CCNYL1 (Cyclin-Y-like protein 1) in Homo sapiens [Q8N7R7]

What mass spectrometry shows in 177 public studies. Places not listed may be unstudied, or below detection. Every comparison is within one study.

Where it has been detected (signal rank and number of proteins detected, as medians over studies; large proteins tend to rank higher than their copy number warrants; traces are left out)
* patient-derived tumoroids | rank 1900 of 6600 (1 study)
* temporal cortex | rank 1800 of 5300 (1 study)
* cardiac organoids | rank 2100 of 6600 (1 study)
* aortic smooth muscle cells | rank 2000 of 5300 (1 study)
* PSN1 cells | rank 2700 of 8900 (1 study)
* Hs 578T cells | rank 2400 of 5800 (1 study)
* IMR-90 cells | rank 3000 of 7500 (1 study)
* valve interstitial cells | rank 3000 of 7600 (1 study)
* cardiac endothelial cells | rank 3300 of 8400 (1 study)
* dermal fibroblasts | rank 3000 of 6700 (2 studies, 2800 to 3200)
* Caco-2 cells | rank 3100 of 7400 (1 study)
* Caco-2 cells (Homo sapiens with Severe acute respiratory syndrome coronavirus 2) | rank 3100 of 7400 (1 study)
* endothelial colony forming cells | rank 3400 of 8300 (1 study)
* MCF10A cells | rank 3300 of 7800 (2 studies, 1600 to 5100)
* brain | rank 2500 of 4300 (2 studies, 2200 to 2700)
* SW480 cells | rank 3400 of 7800 (2 studies, 2500 to 4300)
* testis | rank 2900 of 5700 (1 study)
* liver endothelial cells | rank 3700 of 8400 (1 study)
* proximal tubular epithelial cells | rank 3200 of 6400 (1 study)
* blood outgrowth endothelial cells | rank 3700 of 8300 (1 study)
* brain microvascular endothelial cells | rank 2900 of 4900 (3 studies, 2700 to 3400)
* H441 cells | rank 3600 of 7600 (3 studies, 1800 to 3800)
* Calu-3 cells (Homo sapiens with Severe acute respiratory syndrome coronavirus 2) | rank 3600 of 7400 (1 study)
* Calu-3 cells | rank 3600 of 7400 (1 study)
* HT-29 cells | rank 4100 of 9400 (2 studies, 2400 to 5900)
* 2-cell embryo | rank 3400 of 6100 (1 study)
* midbrain organoids | rank 3400 of 6300 (1 study)
* THP-1 cells | rank 3400 of 5900 (2 studies, 3100 to 3600)
* N/TERT-1 keratinocytes | rank 3600 of 6900 (1 study)
* lung endothelial cells | rank 4100 of 8500 (1 study)
* iPSC-derived macrophages | rank 4200 of 9100 (1 study)
* NCI-H1975 cells | rank 4000 of 7900 (1 study)
* LPS141 cells | rank 4100 of 8200 (1 study)
* HUVEC | rank 4200 of 8500 (3 studies, 3400 to 4200)
* aortic endothelial cells | rank 4200 of 8600 (1 study)
* brain endothelial cells | rank 4300 of 8500 (1 study)
* MCF7 cells | rank 4300 of 8900 (1 study)
* prefrontal cortex | rank 4300 of 8500 (1 study)
* glioblastoma | rank 4200 of 8300 (2 studies, 4100 to 4300)
* hepatic stellate cells | rank 3700 of 6400 (1 study)
* cholangiocytes | rank 4000 of 7500 (1 study)
* thoracic aorta | rank 3900 of 6800 (1 study)
* monocyte-derived macrophages | rank 3600 of 5800 (3 studies, 2700 to 3800)
* Ramos cells | rank 3900 of 6800 (1 study)
* kidney endothelial cells | rank 4400 of 8500 (1 study)
* SK-OV-3 cells | rank 3400 of 4900 (1 study)
* BT-20 cells | rank 4400 of 8100 (1 study)
* iPSC-derived neurons | rank 4400 of 8200 (2 studies, 4100 to 4700)
* exocrine pancreas | rank 4000 of 6700 (1 study)
* A431 cells | rank 4400 of 8000 (2 studies, 4100 to 4600)
* Huh7 cells | rank 4200 of 7500 (4 studies, 3800 to 5500)
* SH-SY5Y cells | rank 4800 of 9400 (5 studies, 4000 to 6200)
* fibroblasts (Homo sapiens with Murine respirovirus) | rank 4200 of 7300 (1 study)
* HEK293T cells | rank 4400 of 8000 (6 studies, 3300 to 6800)
* pericytes | rank 4000 of 6500 (1 study)
* HepG2 cells | rank 4400 of 7900 (10 studies, middle half 4200 to 4700)
* AML cells | rank 3800 of 5700 (1 study)
* A549 cells | rank 4500 of 7900 (5 studies, 3300 to 5400)
* fibroblasts | rank 4300 of 7500 (2 studies, 4100 to 4500)
* Mast97 cells | rank 4700 of 8700 (1 study)
* OECM-1 cells | rank 4100 of 6700 (1 study)
* U2OS cells | rank 4400 of 7600 (5 studies, 2600 to 5300)
* 293T cells | rank 4400 of 7600 (1 study)
* HCCLM3 cells | rank 3900 of 5800 (1 study)
* NCI-H1568 cells | rank 4300 of 7200 (1 study)
* induced pluripotent stem cells | rank 4500 of 7900 (6 studies, 4100 to 5500)
* pericytes (Homo sapiens with Severe acute respiratory syndrome coronavirus 2) | rank 4100 of 6500 (1 study)
* Huh7 cells (Homo sapiens with Severe acute respiratory syndrome coronavirus 2) | rank 4400 of 7600 (1 study)
* HEK293 cells | rank 4600 of 8100 (4 studies, 2800 to 5800)
* pericytes (Homo sapiens with Human immunodeficiency virus 1 with Severe acute respiratory syndrome coronavirus 2) | rank 4100 of 6500 (1 study)
* Huh7 cells (Homo sapiens with MERS coronavirus) | rank 4300 of 6900 (1 study)
* SK-MEL-2 cells | rank 4700 of 8000 (1 study)
* 293T cells (Homo sapiens with Severe acute respiratory syndrome coronavirus 2) | rank 4500 of 7600 (1 study)
* Huh7 cells (Homo sapiens with SARS coronavirus) | rank 4200 of 6500 (1 study)
* KCNR cells | rank 4900 of 8700 (1 study)
* NCI-H2030 cells | rank 4200 of 6200 (1 study)
* HAP1 cells | rank 4800 of 8200 (2 studies, 4400 to 5200)
* T24 cells | rank 4700 of 7700 (2 studies, 3800 to 5600)
* embryonic stem cells | rank 5100 of 9000 (3 studies, 4500 to 5200)
* PANC-1 cells | rank 4600 of 7200 (2 studies, 4500 to 4600)
* pancreatic cancer cells | rank 4300 of 6300 (1 study)
* dermal microvascular endothelial cells | rank 4400 of 6500 (1 study)
* placenta barrier model | rank 4600 of 7200 (1 study)
* T-REx-293 cells | rank 5200 of 8900 (1 study)
* induced neurons | rank 4800 of 7600 (3 studies, 3700 to 5700)
* A549-hACE2 cells (Homo sapiens with Severe acute respiratory syndrome coronavirus 2) | rank 4500 of 6700 (1 study)
* HFFF-TERT fibroblasts (Homo sapiens with Human betaherpesvirus 5) | rank 4900 of 7800 (1 study)
* HMC3 cells | rank 5000 of 8100 (2 studies, 4500 to 5500)
* A549-hACE2 cells | rank 4600 of 6700 (1 study)
* SU.86.86 cells | rank 5000 of 7900 (1 study)
* embryoid bodies | rank 5500 of 9500 (1 study)
* iPSC-derived astrocytes (Homo sapiens with JC polyomavirus) | rank 4900 of 7600 (1 study)
* A549 cells (Homo sapiens with Influenza A virus) | rank 5300 of 8600 (1 study)
* iPSC-derived cardiomyocytes | rank 6100 of 11000 (1 study)
* Flp-In T-REx 293 cells | rank 5300 of 8300 (1 study)
* SK-MEL-28 cells | rank 6100 of 11000 (1 study)
* MAST109 cells | rank 5500 of 8700 (1 study)
* foreskin fibroblasts | rank 5000 of 7200 (1 study)
* hippocampal graft (Homo sapiens with Mus musculus) | rank 5200 of 7600 (1 study)
* MDA-MB-468 cells | rank 5700 of 8800 (2 studies, 4200 to 7200)
* Merkel cell carcinoma xenograft tumor (Homo sapiens with Mus musculus) | rank 6300 of 11000 (1 study)
* PC-3 cells | rank 5600 of 8300 (2 studies, 5100 to 6200)
* MDA-MB-231 cells | rank 6000 of 9400 (3 studies, 4000 to 6200)
* prostate cancer cells | rank 6200 of 9600 (1 study)
* HT-1080 cells | rank 6000 of 8900 (1 study)
* kidney tubular epithelial cells | rank 6200 of 9200 (1 study)
* 1321N1 cells | rank 7100 of 11000 (1 study)
* D283 Med cells | rank 6700 of 9600 (1 study)

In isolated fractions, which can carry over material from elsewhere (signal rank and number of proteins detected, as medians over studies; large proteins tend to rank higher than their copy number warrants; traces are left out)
* Jurkat cells, SMA-resistant membranes | rank 280 of 1500 (1 study)
* IMR-90 cells, insoluble fraction | rank 1100 of 7300 (1 study)
* A549 cells, early endosomes (Homo sapiens with Influenza A virus) | rank 1400 of 7400 (1 study)
* A549 cells, late endosomes (Homo sapiens with Influenza A virus) | rank 1500 of 7200 (1 study)
* NBL-S cells, plasma membrane | rank 1400 of 4800 (1 study)
* NB-EBC1 cells, plasma membrane | rank 1400 of 5000 (1 study)

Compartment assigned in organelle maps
* plasma membrane | U2OS cells, Flp-In 293 cells, NCI-H322 cells, U251 cells, HEK293 cells, THP-1 cells, A549 cells
* cytoplasm (UniProt gives cell membrane) | MRC-5 cells, fibroblasts

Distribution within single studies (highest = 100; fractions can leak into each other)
* upper aerodigestive tract cancer cell lines 100, kidney cancer cell lines 75, thyroid cancer cells 67, endometrium cancer cell lines 67, down to haematopoietic and lymphoid cancer cell lines 27
* HCC70 cells 100, HCC1937 cells 85, HCC1954 cells 53, HCC1187 cells 41, down to SK-BR-3 cells 25
* MDA-MB-468 cells 100, HCC1937 cells 94, SUM185PE cells 81, MDA-MB-453 cells 63, down to HCC2157 cells 43
* HLF cells 100, SNU-387 cells 75, HepG2 cells 73, HLE cells 70, down to Huh7 cells 29
* NCI-H2030 cells 100, NCI-H1975 cells 73, LPS141 cells 72, A431 cells 68, down to SK-MEL-147 cells 20
* HLF cells 100, SNU-387 cells 75, HepG2 cells 74, HLE cells 70, down to Huh7 cells 29
* fractions of MDA-MB-231 cells: motile vesicles 100, small extracellular vesicles 72, blebbisomes 56, large extracellular vesicles 40

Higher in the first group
* ITM2B knockdown vs control, in migrasomes purified from human 786-O renal carcinoma cells: 1.9-fold (n=3)
* osteogenic induction for 14 days vs growth medium (day 0), mock control cells, in human ASC/TERT1 adipose-derived mesenchymal stem cells carrying an empty vector: 3.4-fold (n=3)
* development group (neonates and infants) vs children and adults, in brain microvessels isolated from post-mortem human cortex: 2.2-fold (n=10)
* FBL knockdown vs scrambled control, 48 h, in cultured human cells: 1.5-fold (n=3)
* FBL knockdown vs scrambled control, 96 h, in cultured human cells: 1.8-fold (n=3)
* 14 days of differentiation (PBS) vs undifferentiated, in human neural stem cells differentiated in culture for 14 days vs human neural stem cells in culture: 1.6-fold (n=3)
* 90 days of differentiation vs undifferentiated stem cells, in human neocortex-derived neuroepithelial stem cell cultures: 1.7-fold (n=3)
* 5 µM FRB56 vs untreated, in patient-derived GNS166 glioma stem cells cultured as adherent neural stem cell cultures: 1.7-fold (n=4)
* hypoxia (1% O2, 1 week) vs normoxia (21% O2), in human HEK293 wild-type cells: 1.5-fold (n=3)
* TSPAN2 overexpression vs CD63 overexpression, in extracellular vesicles from human HEK-293T cells: 1.6-fold (n=3)
* narciclasine (24 h) vs DMSO, in human HMC3 microglial cells: 1.7-fold (n=3)
* PHD2 and GSTP1 double knockout vs control, in human HT29 colorectal cancer cells: 1.5-fold (n=3)
* serum starvation (0.01% FBS, 1 day) vs complete medium, in proliferative early-passage human IMR90 lung fibroblasts: 2-fold (n=3)
* day 1 vs day 0 of neuronal differentiation, in H9 human embryonic stem cells differentiating into induced neurons by NGN2 induction: 1.3-fold (n=2)
* day 2 vs day 0 of neuronal differentiation, in H9 human embryonic stem cells differentiating into induced neurons by NGN2 induction: 1.4-fold (n=2)
* day 9 of differentiation vs day 0 iPSCs, in human Ff-I01 iPSCs differentiated into hepatocyte-like cells in 2D culture: 1.4-fold (n=3)
* day 11 of differentiation vs day 0 iPSCs, in human Ff-I01 iPSCs differentiated into hepatocyte-like cells in 2D culture: 1.8-fold (n=3)
* day 13 of differentiation vs day 0 iPSCs, in human Ff-I01 iPSCs differentiated into hepatocyte-like cells in 2D culture: 2.2-fold (n=3)
* day 17 of differentiation vs day 0 iPSCs, in human Ff-I01 iPSCs differentiated into hepatocyte-like cells in 2D culture: 2.3-fold (n=2)
* compound T (48 h) vs DMSO, in human LNCaP cells: 1.7-fold (n=3)
* palbociclib (7 days) vs DMSO, in serum-containing medium, in human MDA-MB-231 breast cancer cells: 1.7-fold (n=2)
* palbociclib (7 days) vs DMSO, serum-free medium for the last 24 h, in human MDA-MB-231 breast cancer cells: 1.4-fold (n=3)
* compound T (48 h) vs DMSO, in human PC3 cells: 2.1-fold (n=3)
* ZNF217 knockout vs wild type, in human RC-K8 lymphoma cell clones: 1.5-fold (n=4)
* day 8 vs day 0 of neuronal induction, 3D culture, in human ReNcell neural stem cells differentiated into neurons: 1.4-fold (n=2)
* day 18 vs day 0 of neuronal induction, 3D culture, in human ReNcell neural stem cells differentiated into neurons: 1.3-fold (n=2)
* 10 µM TBBPA vs DMSO (8 days), in in vitro differentiated human SGBS adipocytes: 1.6-fold (n=4)
* differentiated vs undifferentiated, wild type, in human SH-SY5Y neuroblastoma cells: 2.1-fold (n=3)
* TBXT-inhibiting DARPin D4 vs control DARPin E3_5, both with non-targeting sgRNA, in human UM-Chor1 chordoma cells expressing Cas9: 1.8-fold (n=3)
* TBXT-inhibiting DARPin D4 vs control DARPin E3_5, both with IGFBP3 knockout, in human UM-Chor1 chordoma cells expressing Cas9: 1.8-fold (n=3)

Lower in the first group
* adipogenic differentiation (14 days) vs undifferentiated, in human bone marrow-derived mesenchymal stromal cells expanded in culture: 2-fold (n=5)
* indisulam (24 h) vs DMSO, in human HCT116 cells: 2.1-fold (n=6)
* TSPAN3 overexpression vs CD63 overexpression, in extracellular vesicles from human HEK-293T cells: 1.7-fold (n=3)
* MARCHF6 knockout vs non-targeting control, in human HEK293T cells: 1.4-fold (n=3)
* vaccinia virus infection (18 h) vs mock, in human HFFF-TERT fibroblasts, cell-surface glycoprotein enrichment: 2.1-fold (n=2)
* day 8 vs day 0 of neuronal differentiation, in H9 human embryonic stem cells differentiating into induced neurons by NGN2 induction: 1.4-fold (n=2)
* day 10 vs day 0 of neuronal differentiation, in H9 human embryonic stem cells differentiating into induced neurons by NGN2 induction: 1.3-fold (n=2)
* iPSC 201B7 vs parental dermal fibroblasts, in human induced pluripotent stem cells 201B7 vs human dermal fibroblasts HDF1388 in culture: 1.9-fold (n=3)
* CL1-5 cell line vs CL1-0 cell line, in membrane proteins from human lung adenocarcinoma cell lines: 2.1-fold (n=3)
* 100 nM crenolanib vs DMSO control, in extracellular vesicles secreted by human MOLM-14 acute myeloid leukemia cells: 2.2-fold (n=3)
* 10 nM crenolanib plus 50 nM HPI-1 vs DMSO control, in extracellular vesicles secreted by human MOLM-14 acute myeloid leukemia cells: 2-fold (n=3)

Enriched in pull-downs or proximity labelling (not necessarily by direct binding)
* with hydroxylamine vs without hydroxylamine, in acyl-biotin exchange pull-downs from human HEK293T cells: 25-fold (n=2)
* mEGFP-SEC22B pull-down vs mEGFP alone pull-down, in GFP-Trap pull-downs from lentivirally transduced human HUVECs: quantified only in SEC22B-GFP (n=3)

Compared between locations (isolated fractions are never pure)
* HepG2 cells vs PH5CH hepatocytes, in Homo sapiens: 1.8-fold higher (n=3)
* neurites vs somata, wild-type ZNF804A, in Homo sapiens iPSC-derived cortical neurons: 2-fold higher (n=5)
* 100,000 g pellet vs 10,000 g pellet, in extracellular vesicles from conditioned medium of human Jurkat cells: 2.3-fold higher (n=3)

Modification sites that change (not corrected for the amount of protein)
* K332 acetylation (Q8N7R7): MS-275 (3 µM, 24 h) vs untreated, in human HAP1 cells: 1.4-fold higher (n=3)
* S105 phosphorylation (Q8N7R7): SARS-CoV-2 infection (24 h) vs mock, in human A549-ACE2 cells: 6-fold higher (n=3)
* S105 phosphorylation (Q8N7R7): 10% serum (10 min) vs untreated, in human cardiac myocytes (HCM) in culture: 1.9-fold higher (n=4)
* S105 phosphorylation (Q8N7R7): Salmonella infection (30 min) vs uninfected, in human HCT116 cells: 1.7-fold higher (n=3)
* S105 phosphorylation (Q8N7R7): 2 µM rosiglitazone vs solvent control, in differentiated human SGBS adipocytes at day 12: 16-fold lower (n=4)
* S105 phosphorylation (Q8N7R7): differentiated adipocytes (solvent) vs preadipocytes, in differentiated human SGBS adipocytes at day 12 vs human SGBS preadipocytes: quantified only in solvent (n=4)
* S112 phosphorylation (Q8N7R7): monkeypox virus infection (24 h) vs mock, in human foreskin fibroblast HFF-1 cells: 2.7-fold higher (n=5)
* S112 phosphorylation (Q8N7R7): DYRK1A(WT)-SFB overexpression vs parental, in human RPE-1 retinal pigment epithelial cells: 1.7-fold higher (n=4)
* S112 phosphorylation (Q8N7R7): kinase-dead DYRK1A(K188R)-SFB vs wild-type DYRK1A-SFB overexpression, in human RPE-1 retinal pigment epithelial cells: 1.6-fold lower (n=4)
* S112 phosphorylation (Q8N7R7): 10 µM ALGERNON (72 h) vs untreated, in human U251 glioblastoma cells: 2.2-fold lower (n=4)
* S121 phosphorylation (Q8N7R7): 2 µM rosiglitazone vs solvent control, in differentiated human SGBS adipocytes at day 12: 2-fold higher (n=4)
* S342 phosphorylation (Q8N7R7): USP7 inhibitor (2 h) vs untreated, in human retinal pigment epithelial cells: 1.3-fold higher (n=3)
* S342 phosphorylation (Q8N7R7): DYRK1A(WT)-SFB overexpression vs parental, in human RPE-1 retinal pigment epithelial cells: 1.9-fold higher (n=4)
* S342 phosphorylation (Q8N7R7): kinase-dead DYRK1A(K188R)-SFB vs wild-type DYRK1A-SFB overexpression, in human RPE-1 retinal pigment epithelial cells: 2.1-fold lower (n=4)
* S344 phosphorylation (Q8N7R7): CT45 siRNA vs control siRNA, carboplatin, in human 59M ovarian cancer cells: 1.6-fold lower (n=4)
* S344 phosphorylation (Q8N7R7): RICTOR shRNA vs scrambled shRNA, both after ionizing irradiation, in human ACHN kidney cancer cells with RICTOR shRNA vs human ACHN kidney cancer cells with scrambled shRNA: 12-fold higher (n=4)
* S344 phosphorylation (Q8N7R7): CRP-XL (10 µg/ml, 5 min) vs resting, in washed blood platelets from healthy adult volunteers: 1.3-fold lower (n=5)
* S344 phosphorylation (Q8N7R7): cisplatin for 24 h vs untreated, V5-CT45 cells, in human OVCAR5 ovarian cancer cells: 2.3-fold lower (n=4)
* S344 phosphorylation (Q8N7R7): ZNF217 knockout vs wild type, in human RC-K8 lymphoma cell clones: 1.6-fold higher (n=4)
* S344 phosphorylation (Q8N7R7): USP7 inhibitor (2 h) vs untreated, in human retinal pigment epithelial cells: 1.7-fold lower (n=3)
* S344 phosphorylation (Q8N7R7): USP7 inhibitor (4 h) vs untreated, in human retinal pigment epithelial cells: 1.8-fold lower (n=2)
* S344 phosphorylation (Q8N7R7): DYRK1A(WT)-SFB overexpression vs parental, in human RPE-1 retinal pigment epithelial cells: 2.3-fold higher (n=4)
* S344 phosphorylation (Q8N7R7): kinase-dead DYRK1A(K188R)-SFB vs wild-type DYRK1A-SFB overexpression, in human RPE-1 retinal pigment epithelial cells: 2.2-fold lower (n=4)
* S344 phosphorylation (Q8N7R7): 2 µM rosiglitazone vs solvent control, in differentiated human SGBS adipocytes at day 12: 34-fold higher (n=4)
* S88 phosphorylation (Q8N7R7): 10% serum (10 min) vs untreated, in human DLD-1 cells: 12-fold higher (n=4)
* S88 phosphorylation (Q8N7R7): Salmonella infection (30 min) vs uninfected, in human HCT116 cells: 2-fold higher (n=3)
* T125 phosphorylation (Q8N7R7): DYRK1A(WT)-SFB overexpression vs parental, in human RPE-1 retinal pigment epithelial cells: 2.3-fold higher (n=4)
* T125 phosphorylation (Q8N7R7): kinase-dead DYRK1A(K188R)-SFB vs wild-type DYRK1A-SFB overexpression, in human RPE-1 retinal pigment epithelial cells: 2.1-fold lower (n=4)
* T89 phosphorylation (Q8N7R7): 10% serum (10 min) vs untreated, in human cardiac myocytes (HCM) in culture: 3.5-fold higher (n=4)